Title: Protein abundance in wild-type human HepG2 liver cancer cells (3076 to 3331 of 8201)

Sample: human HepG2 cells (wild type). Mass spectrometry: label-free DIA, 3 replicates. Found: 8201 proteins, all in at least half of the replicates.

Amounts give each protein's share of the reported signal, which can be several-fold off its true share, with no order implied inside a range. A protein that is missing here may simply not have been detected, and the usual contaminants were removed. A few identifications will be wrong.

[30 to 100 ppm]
AASDHPPT (L-aminoadipate-semialdehyde dehydrogenase-phosphopantetheinyl transferase) [Q9NRN7]; ABCB6 (ATP-binding cassette sub-family B member 6) [Q9NP58]; ABCB7 (Iron-sulfur clusters transporter ABCB7, mitochondrial) [O75027]; ABCD1 (ATP-binding cassette sub-family D member 1) [P33897]; ACOT9 (Acyl-coenzyme A thioesterase 9, mitochondrial) [Q9Y305]; ACOX3 (Peroxisomal acyl-coenzyme A oxidase 3) [O15254]; ADAM9 (Disintegrin and metalloproteinase domain-containing protein 9) [Q13443]; ADH4 (All-trans-retinol dehydrogenase [NAD(+)] ADH4) [P08319]; AGA (N(4)-(beta-N-acetylglucosaminyl)-L-asparaginase) [P20933]; ALG1 (Chitobiosyldiphosphodolichol beta-mannosyltransferase) [Q9BT22]; ANXA3 (Annexin A3) [P12429]; AP3M2 (AP-3 complex subunit mu-2) [P53677]; AQR (RNA helicase aquarius) [O60306]; ARAP1 (Arf-GAP with Rho-GAP domain, ANK repeat and PH domain-containing protein 1) [Q96P48]; ARL2BP (ADP-ribosylation factor-like protein 2-binding protein) [Q9Y2Y0]; ASMTL (Probable bifunctional dTTP/UTP pyrophosphatase/methyltransferase protein) [O95671]; ATG3 (Ubiquitin-like-conjugating enzyme ATG3) [Q9NT62].
ATP2B1 (Plasma membrane calcium-transporting ATPase 1) [P20020]; ATP5MF-PTCD1 (Pentatricopeptide repeat-containing protein 1, mitochondrial) [G3V325]; ATP6V1D (V-type proton ATPase subunit D) [Q9Y5K8]; ATPAF1 (ATP synthase mitochondrial F1 complex assembly factor 1) [Q5TC12]; AURKAIP1 (Small ribosomal subunit protein mS38) [Q9NWT8]; B4GALT1 (Beta-1,4-galactosyltransferase 1) [P15291]; B4GALT7 (Beta-1,4-galactosyltransferase 7) [Q9UBV7]; BAZ1A (Bromodomain adjacent to zinc finger domain protein 1A) [Q9NRL2]; BAZ1B (Tyrosine-protein kinase BAZ1B) [Q9UIG0]; BCAR1 (Breast cancer anti-estrogen resistance protein 1) [P56945]; BCL10 (B-cell lymphoma/leukemia 10) [O95999]; BOD1L1 (Biorientation of chromosomes in cell division 1 like 1) [H0Y9Y2]; BPHL (Serine hydrolase BPHL) [Q86WA6]; BTAF1 (TATA-binding protein-associated factor 172) [O14981]; BUD23 (18S rRNA (guanine-N(7))-methyltransferase) [O43709]; C14orf119 (Uncharacterized protein C14orf119) [Q9NWQ9]; C2orf72 (Uncharacterized protein C2orf72) [A6NCS6].
C8orf82 (UPF0598 protein C8orf82) [Q6P1X6]; CAAP1 (Caspase activity and apoptosis inhibitor 1) [Q9H8G2]; CARS2 (Probable cysteine--tRNA ligase, mitochondrial) [Q9HA77]; CBS (Cystathionine beta-synthase) [P35520]; CCDC137 (Coiled-coil domain-containing protein 137) [Q6PK04]; CCNB2 (G2/mitotic-specific cyclin-B2) [O95067]; CCND1 (G1/S-specific cyclin-D1) [P24385]; CDC34 (Ubiquitin-conjugating enzyme E2 R1) [P49427]; CDK13 (Cyclin-dependent kinase 13) [Q14004]; CDK16 (Cyclin-dependent kinase 16) [Q00536]; CEMIP2 (Cell surface hyaluronidase CEMIP2) [Q9UHN6]; CEP85 (Centrosomal protein of 85 kDa) [Q6P2H3]; CHID1 (Chitinase domain-containing protein 1) [Q9BWS9]; CHMP1B (Charged multivesicular body protein 1b) [Q7LBR1]; CIAO2B (Cytosolic iron-sulfur assembly component 2B) [Q9Y3D0]; CISD1 (CDGSH iron-sulfur domain-containing protein 1) [Q9NZ45]; CLDN1 (Claudin-1) [O95832].
COIL (Coilin) [P38432]; COMTD1 (Catechol O-methyltransferase domain-containing protein 1) [Q86VU5]; COPG2 (Coatomer subunit gamma-2) [Q9UBF2]; COQ9 (Ubiquinone biosynthesis protein COQ9, mitochondrial) [O75208]; CPT2 (Carnitine O-palmitoyltransferase 2, mitochondrial) [P23786]; CRYBG1 (Beta/gamma crystallin domain-containing protein 1) [Q9Y4K1]; CSRP1 (Cysteine and glycine-rich protein 1) [P21291]; CTNNBIP1 (Beta-catenin-interacting protein 1) [Q9NSA3]; CTPS2 (CTP synthase 2) [Q9NRF8]; CUL4A (Cullin-4A) [Q13619]; DAG1 (Dystroglycan 1) [Q14118]; DBT (Lipoamide acyltransferase component of branched-chain alpha-keto acid dehydrogenase complex, mitochondrial) [P11182]; DCTN4 (Dynactin subunit 4) [Q9UJW0]; DDRGK1 (DDRGK domain-containing protein 1) [Q96HY6]; DDX56 (Probable ATP-dependent RNA helicase DDX56) [Q9NY93]; DHRS7B (Dehydrogenase/reductase SDR family member 7B) [Q6IAN0]; DHX38 (Pre-mRNA-splicing factor ATP-dependent RNA helicase PRP16) [Q92620].
DLG3 (Disks large homolog 3) [Q92796]; DNTTIP2 (Deoxynucleotidyltransferase terminal-interacting protein 2) [Q5QJE6]; DOLPP1 (Dolichyldiphosphatase 1) [Q86YN1]; DPF2 (Zinc finger protein ubi-d4) [Q92785]; DRAP1 (Dr1-associated corepressor) [Q14919]; EDC3 (Enhancer of mRNA-decapping protein 3) [Q96F86]; EIF2B5 (Translation initiation factor eIF2B subunit epsilon) [Q13144]; ELP3 (Elongator complex protein 3) [Q9H9T3]; EXOC4 (Exocyst complex component 4) [Q96A65]; FAM169A (Soluble lamin-associated protein of 75 kDa) [Q9Y6X4]; FAT1 (Protocadherin Fat 1) [Q14517]; FBXO38 (F-box only protein 38) [Q6PIJ6]; FERRY3 (Ferry endosomal RAB5 effector complex subunit 3) [Q9NQ89]; FNTB (Protein farnesyltransferase subunit beta) [P49356]; FOXRED1 (FAD-dependent oxidoreductase domain-containing protein 1) [Q96CU9]; FRG1 (Protein FRG1) [Q14331]; FTH1 (Ferritin heavy chain) [P02794].
FUCA2 (Plasma alpha-L-fucosidase) [Q9BTY2]; GAB1 (GRB2-associated-binding protein 1) [Q13480]; GAK (Cyclin-G-associated kinase) [O14976]; GATD1 (Glutamine amidotransferase-like class 1 domain-containing protein 1) [Q8NB37]; GCC2 (GRIP and coiled-coil domain-containing protein 2) [Q8IWJ2]; GCHFR (GTP cyclohydrolase 1 feedback regulatory protein) [P30047]; GGA2 (ADP-ribosylation factor-binding protein GGA2) [Q9UJY4]; GIGYF2 (GRB10-interacting GYF protein 2) [Q6Y7W6]; GIPC2 (PDZ domain-containing protein GIPC2) [Q8TF65]; GNA13 (Guanine nucleotide-binding protein subunit alpha-13) [Q14344]; GNL2 (Nucleolar GTP-binding protein 2) [Q13823]; GOLGA1 (Golgin subfamily A member 1) [Q92805]; GOLGA2 (Golgin subfamily A member 2) [Q08379]; GOSR1 (Golgi SNAP receptor complex member 1) [O95249]; GSDME (Gasdermin-E) [O60443]; GTPBP1 (GTP-binding protein 1) [O00178]; HACD2 (Very-long-chain (3R)-3-hydroxyacyl-CoA dehydratase 2) [Q6Y1H2].
HEBP1 (Heme-binding protein 1) [Q9NRV9]; HELLS (Lymphoid-specific helicase) [Q9NRZ9]; HEXIM2 (Protein HEXIM2) [Q96MH2]; HHEX (Hematopoietically-expressed homeobox protein HHEX) [Q03014]; HMGCL (Hydroxymethylglutaryl-CoA lyase, mitochondrial) [P35914]; HYCC1 (Hyccin) [Q9BYI3]; IPO8 (Importin-8) [O15397]; IREB2 (Iron-responsive element-binding protein 2) [P48200]; IRF2BP2 (Interferon regulatory factor 2-binding protein 2) [Q7Z5L9]; KDM3A (Lysine-specific demethylase 3A) [Q9Y4C1]; KDM5C (Lysine-specific demethylase 5C) [P41229]; KIF15 (Kinesin-like protein KIF15) [Q9NS87]; KRTCAP2 (Dolichyl-diphosphooligosaccharide--protein glycosyltransferase subunit KCP2) [Q8N6L1]; KYAT3 (Kynurenine--oxoglutarate transaminase 3) [Q6YP21]; LACTB2 (Endoribonuclease LACTB2) [Q53H82]; LANCL2 (LanC-like protein 2) [Q9NS86]; LARP4 (La-related protein 4) [Q71RC2].
LAS1L (Ribosomal biogenesis protein LAS1L) [Q9Y4W2]; LMF2 (Lipase maturation factor 2) [Q9BU23]; LMO7 (LIM domain 7) [F8WD26]; LRIF1 (Ligand-dependent nuclear receptor-interacting factor 1) [Q5T3J3]; LRSAM1 (E3 ubiquitin-protein ligase LRSAM1) [Q6UWE0]; LSM14A (Protein LSM14 homolog A) [Q8ND56]; MAK16 (Protein MAK16 homolog) [Q9BXY0]; MAN2B1 (Lysosomal alpha-mannosidase) [O00754]; MAP1LC3B2/MAP1LC3B (Microtubule-associated protein 1 light chain 3 beta 2) [A6NCE7]; MAP2K4 (Dual specificity mitogen-activated protein kinase kinase 4) [P45985]; MCRIP1 (HCG1818442, isoform CRA_a) [I3L4Q0]; MGAT1 (Alpha-1,3-mannosyl-glycoprotein 2-beta-N-acetylglucosaminyltransferase) [P26572]; MGST3 (Glutathione S-transferase 3, mitochondrial) [O14880]; MID1IP1 (Mid1-interacting protein 1) [Q9NPA3]; MKI67 (Proliferation marker protein Ki-67) [P46013]; MOCOS (Molybdenum cofactor sulfurase) [Q96EN8]; MON2 (Protein MON2 homolog) [Q7Z3U7].
MRM2 (rRNA methyltransferase 2, mitochondrial) [Q9UI43]; MRPS14 (Small ribosomal subunit protein uS14m) [O60783]; MRPS30 (Large ribosomal subunit protein mL65) [Q9NP92]; MRPS6 (Small ribosomal subunit protein bS6m) [P82932]; MT-ND4 (NADH-ubiquinone oxidoreductase chain 4) [P03905]; MTCL2 (Microtubule cross-linking factor 2) [O94964]; MTMR9 (Myotubularin-related protein 9) [Q96QG7]; MYD88 (Myeloid differentiation primary response protein MyD88) [Q99836]; MYH14 (Myosin-14) [Q7Z406]; MYO1D (Unconventional myosin-Id) [O94832]; NANP (N-acylneuraminate-9-phosphatase) [Q8TBE9]; NARS2 (Asparaginyl-tRNA synthetase) [Q96I59]; NCBP2 (Nuclear cap-binding protein subunit 2) [P52298]; NDUFAF4 (NADH dehydrogenase [ubiquinone] 1 alpha subcomplex assembly factor 4) [Q9P032]; NDUFS6 (NADH dehydrogenase [ubiquinone] iron-sulfur protein 6, mitochondrial) [O75380]; NECTIN2 (Nectin-2) [Q92692]; NFS1 (Cysteine desulfurase) [Q9Y697].
NMD3 (60S ribosomal export protein NMD3) [Q96D46]; NOL10 (Nucleolar protein 10) [Q9BSC4]; NUDT16L1 (Tudor-interacting repair regulator protein) [Q9BRJ7]; NUP188 (Nucleoporin NUP188) [Q5SRE5]; NUP35 (Nucleoporin NUP35) [Q8NFH5]; NUP37 (Nucleoporin Nup37) [Q8NFH4]; NUP88 (Nuclear pore complex protein Nup88) [Q99567]; OCIAD1 (OCIA domain-containing protein 1) [Q9NX40]; P4HA2 (Prolyl 4-hydroxylase subunit alpha-2) [O15460]; PARVA (Alpha-parvin) [Q9NVD7]; PATZ1 (POZ-, AT hook-, and zinc finger-containing protein 1) [Q9HBE1]; PDCL3 (Phosducin-like protein 3) [Q9H2J4]; PDPR (Pyruvate dehydrogenase phosphatase regulatory subunit, mitochondrial) [Q8NCN5]; PHLDB2 (Pleckstrin homology-like domain family B member 2) [Q86SQ0]; PI4K2B (Phosphatidylinositol 4-kinase type 2-beta) [Q8TCG2]; PITRM1 (Presequence protease, mitochondrial) [Q5JRX3]; POLR3E (DNA-directed RNA polymerase III subunit RPC5) [Q9NVU0].
PPCDC (Phosphopantothenoylcysteine decarboxylase) [Q96CD2]; PPCS (Phosphopantothenate--cysteine ligase) [Q9HAB8]; PPOX (Protoporphyrinogen oxidase) [P50336]; PPP1CC (Serine/threonine-protein phosphatase PP1-gamma catalytic subunit) [P36873]; PPP4R1 (Serine/threonine-protein phosphatase 4 regulatory subunit 1) [Q8TF05]; PPP4R2 (Serine/threonine-protein phosphatase 4 regulatory subunit 2) [Q9NY27]; PPP4R3B (Serine/threonine-protein phosphatase 4 regulatory subunit 3B) [Q5MIZ7]; PPT2 (Lysosomal thioesterase PPT2) [Q9UMR5]; PREB (Guanine nucleotide-exchange factor SEC12) [Q9HCU5]; PRKCE (Protein kinase C epsilon type) [Q02156]; PRRC2C (Proline rich coiled-coil 2C) [E7EPN9]; PSMB8 (Proteasome subunit beta type-8) [P28062]; PTBP3 (Polypyrimidine tract-binding protein 3) [O95758]; PTOV1 (Prostate tumor-overexpressed gene 1 protein) [Q86YD1]; PTPN11 (Tyrosine-protein phosphatase non-receptor type 11) [Q06124]; PUS7 (Pseudouridylate synthase 7 homolog) [Q96PZ0]; RAB5B (Ras-related protein Rab-5B) [P61020].
RABGGTA (Geranylgeranyl transferase type-2 subunit alpha) [Q92696]; RAI14 (Ankycorbin) [Q9P0K7]; RANBP10 (Ran-binding protein 10) [Q6VN20]; RASA1 (Ras GTPase-activating protein 1) [P20936]; RETREG3 (Reticulophagy regulator 3) [Q86VR2]; RGPD3 (RanBP2-like and GRIP domain-containing protein 3) [A6NKT7]; RHOT1 (Mitochondrial Rho GTPase 1) [Q8IXI2]; RMDN3 (Regulator of microtubule dynamics protein 3) [Q96TC7]; RNMT (mRNA cap guanine-N(7) methyltransferase) [O43148]; RPS6KA1 (Ribosomal protein S6 kinase alpha-1) [Q15418]; RTN4IP1 (NAD(P)H oxidoreductase RTN4IP1, mitochondrial) [Q8WWV3]; SCRIB (Protein scribble homolog) [Q14160]; SCYL1 (N-terminal kinase-like protein) [Q96KG9]; SDHAF2 (Succinate dehydrogenase assembly factor 2, mitochondrial) [Q9NX18]; SELENOI (Ethanolaminephosphotransferase 1) [Q9C0D9]; SEMA6B (Semaphorin-6B) [Q9H3T3]; SERPINA5 (Plasma serine protease inhibitor) [P05154].
SESTD1 (SEC14 domain and spectrin repeat-containing protein 1) [Q86VW0]; SETD3 (Actin-histidine N-methyltransferase) [Q86TU7]; SIRT6 (NAD-dependent protein deacylase sirtuin-6) [Q8N6T7]; SLC12A9 (Solute carrier family 12 member 9) [Q9BXP2]; SLC38A5 (Sodium-coupled neutral amino acid transporter 5) [Q8WUX1]; SLC7A1 (High affinity cationic amino acid transporter 1) [P30825]; SMAD5 (Mothers against decapentaplegic homolog 5) [Q99717]; SMARCB1 (SWI/SNF-related matrix-associated actin-dependent regulator of chromatin subfamily B member 1) [Q12824]; SMC2 (Structural maintenance of chromosomes protein 2) [O95347]; SMPD4 (Sphingomyelin phosphodiesterase 4) [Q9NXE4]; SNX4 (Sorting nexin-4) [O95219]; SPATA20 (Spermatogenesis-associated protein 20) [Q8TB22]; STAT2 (Signal transducer and activator of transcription 2) [P52630]; STRN (Striatin) [O43815]; STX18 (Syntaxin-18) [Q9P2W9]; STX7 (Syntaxin-7) [O15400]; STXBP6 (Syntaxin-binding protein 6) [Q8NFX7].
SUPT5H (Transcription elongation factor SPT5) [O00267]; TAB1 (TGF-beta-activated kinase 1 and MAP3K7-binding protein 1) [Q15750]; TAOK2 (Serine/threonine-protein kinase TAO2) [Q9UL54]; TAX1BP3 (Tax1-binding protein 3) [O14907]; TCAF1 (TRPM8 channel-associated factor 1) [Q9Y4C2]; TES (Testin) [Q9UGI8]; TEX10 (Testis-expressed protein 10) [Q9NXF1]; TMEM120A (Transmembrane protein 120A) [Q9BXJ8]; TMEM14C (Transmembrane protein 14C) [Q9P0S9]; TMEM263 (Transmembrane protein 263) [Q8WUH6]; TMF1 (TATA element modulatory factor) [P82094]; TMT1B (Thiol S-methyltransferase TMT1B) [Q6UX53]; TRAF6 (TNF receptor-associated factor 6) [Q9Y4K3]; TRAPPC1 (Trafficking protein particle complex subunit 1) [Q9Y5R8]; TRAPPC6B (Trafficking protein particle complex subunit 6B) [Q86SZ2]; TRIP13 (Pachytene checkpoint protein 2 homolog) [Q15645]; TRMT1 (tRNA (guanine(26)-N(2))-dimethyltransferase) [Q9NXH9].
TRUB1 (Pseudouridylate synthase TRUB1) [Q8WWH5]; TSPAN14 (Tetraspanin-14) [Q8NG11]; UAP1L1 (UDP-N-acetylhexosamine pyrophosphorylase-like protein 1) [Q3KQV9]; UBL5 (Ubiquitin-like protein 5) [Q9BZL1]; UBLCP1 (Ubiquitin-like domain-containing CTD phosphatase 1) [Q8WVY7]; UGGT2 (UDP-glucose:glycoprotein glucosyltransferase 2) [Q9NYU1]; URM1 (Ubiquitin-related modifier 1) [Q9BTM9]; USP34 (Ubiquitin carboxyl-terminal hydrolase 34) [Q70CQ2]; VPS33B (Vacuolar protein sorting-associated protein 33B) [Q9H267]; VRK1 (Serine/threonine-protein kinase VRK1) [Q99986]; WDR74 (WD repeat-containing protein 74) [Q6RFH5]; WNK2 (Serine/threonine-protein kinase WNK2) [Q9Y3S1]; WRNIP1 (ATPase WRNIP1) [Q96S55]; WWC1 (Protein KIBRA) [Q8IX03]; YBX3 (Y-box-binding protein 3) [P16989]; YES1 (Tyrosine-protein kinase Yes) [P07947]; YTHDF3 (YTH domain-containing family protein 3) [Q7Z739].
ZNF609 (Zinc finger protein 609) [O15014].